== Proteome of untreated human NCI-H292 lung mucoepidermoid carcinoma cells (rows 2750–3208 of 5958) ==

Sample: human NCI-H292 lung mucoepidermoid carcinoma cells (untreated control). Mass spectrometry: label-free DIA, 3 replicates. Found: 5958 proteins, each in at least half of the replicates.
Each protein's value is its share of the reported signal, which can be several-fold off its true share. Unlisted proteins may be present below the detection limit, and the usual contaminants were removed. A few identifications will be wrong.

rank	gene	share (ppm)
2750	IK	46
2751	SLC49A4	46
2752	ARHGEF17	46
2753	PM20D2	46
2754	EXOC2	46
2755	SH3KBP1	46
2756	MRPL44	46
2757	WDR33	46
2758	MVK	46
2759	CLPTM1L	46
2760	ACOT8	46
2761	DNAJB4	46
2762	OCLN	46
2763	DYNLT1	46
2764	LRRC57	46
2765	EXOC4	46
2766	TMEM126B	46
2767	MMP14	46
2768	STK26	46
2769	MRPL32	46
2770	MED24	46
2771	DNTTIP2	46
2772	SUPT6H	45
2773	NOC4L	45
2774	PFDN5	45
2775	SAR1B	45
2776	BAIAP2L1	45
2777	PCBD2	45
2778	ROCK1	45
2779	SEC62	45
2780	NAXE	45
2781	TEAD1	45
2782	PRRC1	45
2783	CD276	45
2784	PEX11B	45
2785	RAB35	45
2786	SNW1	45
2787	RCE1	45
2788	MTX1	45
2789	TMED5	45
2790	NEK7	45
2791	FMR1	45
2792	RABGGTA	45
2793	NEK9	45
2794	CAMSAP2	45
2795	RAB27B	45
2796	ICAM1	45
2797	CPOX	45
2798	NFKB2	45
2799	TOE1	45
2800	CDC16	45
2801	PDF	45
2802	PIGT	45
2803	SULT1A1	45
2804	PROM2	45
2805	OAS3	45
2806	CENPV	45
2807	LSM14B	45
2808	NEDD4	45
2809	FAM120C/FAM120A	45
2810	TIMM29	45
2811	SIN3A	45
2812	AP3M2/AP3M1	45
2813	MAN2A1	45
2814	RBM26	45
2815	TUBGCP3	45
2816	CARM1	45
2817	MT-ND1	44
2818	NSA2	44
2819	DCTN6	44
2820	BRD4	44
2821	RRP15	44
2822	BAK1	44
2823	SNX8	44
2824	NFS1	44
2825	GIGYF2	44
2826	MRPS12	44
2827	LAMA5	44
2828	RER1	44
2829	CHAF1B	44
2830	SCPEP1	44
2831	DOP1B	44
2832	NUBP1	44
2833	BRD3	44
2834	TMEM192	44
2835	DBT	44
2836	RRP1B	44
2837	ARL2BP	44
2838	TRUB1	44
2839	TSPAN6	44
2840	LCN2	44
2841	SPIN1	44
2842	RAP1GDS1	44
2843	MRPS24	44
2844	SORT1	44
2845	FDX1	44
2846	PATL1	44
2847	MLF2	44
2848	DNAJC11	44
2849	ALDH4A1	44
2850	RNF40	44
2851	PPP1R10	44
2852	SCRN2	44
2853	PLGRKT	43
2854	CHTOP	43
2855	CFDP1	43
2856	GBP1	43
2857	SLAIN2	43
2858	CTPS2	43
2859	MED17	43
2860	MAGT1	43
2861	RELCH	43
2862	AP1G2	43
2863	PWP1	43
2864	POLD2	43
2865	SLC30A7	43
2866	CLN6	43
2867	DENND10	43
2868	HMGCL	43
2869	AURKB	43
2870	INTS3	43
2871	TBCD	43
2872	RSRC2	43
2873	ERGIC2	43
2874	RAB43	43
2875	EMC8	43
2876	SPG7	43
2877	PAPOLA	43
2878	BABAM2	43
2879	WDR55	43
2880	MRPL14	43
2881	IFT25	43
2882	GALK1	43
2883	ANLN	43
2884	CTSH	43
2885	GLA	43
2886	WDR75	43
2887	PHLDB1	43
2888	TBCC	43
2889	GALNT1	43
2890	PDE4DIP	43
2891	SRCAP	43
2892	MON2	43
2893	PITHD1	43
2894	CRIP2	43
2895	DCXR	43
2896	EHBP1	43
2897	SPG21	43
2898	COQ3	43
2899	RABGAP1	43
2900	NDUFA2	43
2901	WDR82	42
2902	JMJD6	42
2903	FAH	42
2904	ABCB10	42
2905	STEEP1	42
2906	SLC27A4	42
2907	EPN1	42
2908	CGGBP1	42
2909	PGRMC1	42
2910	AKT2	42
2911	UCK2	42
2912	PSME3IP1	42
2913	ARIH1	42
2914	MBD2	42
2915	TMX3	42
2916	HERC1	42
2917	SEL1L	42
2918	DCTN5	42
2919	SERPINB2	42
2920	CNOT11	42
2921	NCOR2	42
2922	ANKRD17	42
2923	PRKCI	42
2924	BUD13	42
2925	SEC16A	42
2926	RP2	42
2927	TCF25	42
2928	PLEKHF2	42
2929	DNAJC2	42
2930	LIPA	42
2931	NME3	42
2932	GTF3C2	42
2933	PEX6	42
2934	RALB	42
2935	USP24	42
2936	TMTC3	42
2937	LY6D	42
2938	MGARP	42
2939	RASSF8	42
2940	UTP4	42
2941	TRIM56	42
2942	RBM12B	42
2943	CRABP2	42
2944	LRRC8E	42
2945	PTGR3	42
2946	TTC9C	42
2947	CLCC1	41
2948	EXOC6B	41
2949	UBE2T	41
2950	RETSAT	41
2951	EDC3	41
2952	VPS18	41
2953	ASAH1	41
2954	WASHC4	41
2955	SOWAHC	41
2956	POLD3	41
2957	CTTNBP2NL	41
2958	SLC7A11	41
2959	PACS1	41
2960	SCAF4	41
2961	VPS52	41
2962	CLPP	41
2963	GSTT2/GSTT2B	41
2964	CASK	41
2965	ADAP1	41
2966	FAS	41
2967	SORBS2	41
2968	SLC39A11	41
2969	EMC4	41
2970	PLOD2	41
2971	BIN1	41
2972	OGFOD1	41
2973	NHSL3	41
2974	SLC1A3	41
2975	MRPS6	41
2976	TMF1	41
2977	ANK2	41
2978	NDUFA5	41
2979	SLC35A2	41
2980	PBK	41
2981	PRXL2A	41
2982	DPF2	41
2983	RING1	41
2984	SCO2	41
2985	NBN	41
2986	THG1L	41
2987	MID1	41
2988	SKIC3	41
2989	PYCR2	41
2990	UBIAD1	41
2991	GMDS	41
2992	DOCK7	41
2993	DDI2	41
2994	NDUFS6	41
2995	DHPS	41
2996	ANKMY2	41
2997	ATPAF1	41
2998	EARS2	41
2999	NAPG	41
3000	POF1B	41
3001	DCAF13	41
3002	KIAA1217	41
3003	DDX54	41
3004	RPAP3	41
3005	TBL1X/TBL1XR1	41
3006	SLTM	40
3007	KIF2C	40
3008	MTA3	40
3009	NDUFAF1	40
3010	AMACR	40
3011	XPO7	40
3012	ENAH	40
3013	ARHGEF18	40
3014	GMFB	40
3015	KGD4	40
3016	NDC1	40
3017	ARHGEF2	40
3018	MMAB	40
3019	PES1	40
3020	CROT	40
3021	NUDT9	40
3022	POLR2I	40
3023	BRCC3	40
3024	UBE2O	40
3025	GPX4	40
3026	EXOC3	40
3027	NUTF2	40
3028	COG6	40
3029	MAN2B1	40
3030	SSH2	40
3031	ERGIC3	40
3032	APPL2	40
3033	ADPGK	40
3034	MRPL3	40
3035	NEMF	40
3036	HLA-B	40
3037	PPWD1	40
3038	TFB2M	40
3039	SNF8	40
3040	KLC3	40
3041	CAVIN2	40
3042	SEH1L	40
3043	MRPS14	40
3044	MED20	40
3045	TMBIM1	40
3046	SRA1	40
3047	DNAJB6	40
3048	MGST2	40
3049	ZFHX2	40
3050	KLC1	39
3051	C11orf68	39
3052	ABAT	39
3053	PARP4	39
3054	QNG1	39
3055	MYCBP2	39
3056	POGZ	39
3057	ANK3	39
3058	CACNA1H	39
3059	P4HA1	39
3060	ERCC2	39
3061	ZFP91	39
3062	DCTN2	39
3063	TTC1	39
3064	SEPSECS	39
3065	TXLNG	39
3066	VAV2	39
3067	SRPK2	39
3068	AGRN	39
3069	COL17A1	39
3070	ZMYND8	39
3071	TMEM41A	39
3072	DHRS7B	39
3073	SETD3	39
3074	HIP1	39
3075	GOLT1B	39
3076	OSBPL8	39
3077	SLC31A1	39
3078	ZMYM4	39
3079	MORC3	39
3080	NELFCD	39
3081	ORC4	39
3082	MRPL46	39
3083	ZC3H11A	38
3084	RPRD1A	38
3085	ZC3H7A	38
3086	DDX56	38
3087	MYO5A	38
3088	ALKBH5	38
3089	CIAO2A	38
3090	SPTLC2	38
3091	MTX2	38
3092	NECAP2	38
3093	VPS53	38
3094	ATL2	38
3095	RRM2B	38
3096	AIDA	38
3097	SEPHS1	38
3098	HCCS	38
3099	PHKA1	38
3100	CBFB	38
3101	RPS6KA3	38
3102	MINK1	38
3103	MYD88	38
3104	LAMB1	38
3105	LYRM2	38
3106	SOAT1	38
3107	TSPAN13	38
3108	SP100	38
3109	XRN1	38
3110	PPP2R3A	38
3111	QTRT1	38
3112	STRN3	38
3113	PPM1A	38
3114	SYNJ2BP	38
3115	POLR1B	38
3116	CASP7	38
3117	LARP4	38
3118	DAG1	38
3119	INTS7	38
3120	EXOSC10	38
3121	NDUFAF7	38
3122	PUM3	38
3123	PPP2R5E	38
3124	HTRA2	38
3125	COX11	38
3126	EXOC5	38
3127	TBC1D10B	38
3128	OSGEP	38
3129	SMPD4	38
3130	ACP2	38
3131	SART1	38
3132	STAP2	38
3133	ATG101	38
3134	FN3K	38
3135	CMIP	37
3136	LIG1	37
3137	DHX29	37
3138	TANC1	37
3139	ZZEF1	37
3140	HSD17B8	37
3141	HDHD5	37
3142	UNC93B1	37
3143	CFAP298	37
3144	ERAP2	37
3145	LPCAT4	37
3146	ATG9A	37
3147	TUBGCP4	37
3148	BIRC6	37
3149	TRAPPC12	37
3150	ZC3HC1	37
3151	NDUFS8	37
3152	CYP51A1	37
3153	NUDT19	37
3154	S100A16	37
3155	SCAF11	37
3156	RNF20	37
3157	SOX15	37
3158	MED25	37
3159	C6orf132	37
3160	ANKRD13A	37
3161	PIK3C2A	37
3162	VPS36	37
3163	GORASP1	37
3164	ERLEC1	37
3165	PALS1	37
3166	HSDL1	37
3167	MAPK8IP3	37
3168	MGMT	37
3169	PLCG1	37
3170	IMPA2	37
3171	SMYD3	37
3172	KLHL36	37
3173	FN3KRP	37
3174	RUSF1	37
3175	LARP1B/LARP1	37
3176	GALT	37
3177	YEATS2	37
3178	SBF2	37
3179	ZNF787	37
3180	SAP130	37
3181	POLR2H	37
3182	MRPL23	37
3183	ARHGAP35	37
3184	TOM1L1	37
3185	SPECC1	37
3186	NPTN	37
3187	UQCC3	37
3188	ADD3	36
3189	ATP13A1	36
3190	ATG13	36
3191	ATP2B1	36
3192	AUP1	36
3193	AFAP1L2	36
3194	CPSF4	36
3195	LCLAT1	36
3196	ARID1A	36
3197	STAM2	36
3198	TMED8	36
3199	TATDN1	36
3200	RIOX1	36
3201	SNRNP27	36
3202	NBEA	36
3203	ARAF	36
3204	PRIM1	36
3205	PUM1	36
3206	PAXX	36
3207	COMMD4	36
3208	CEBPZ	36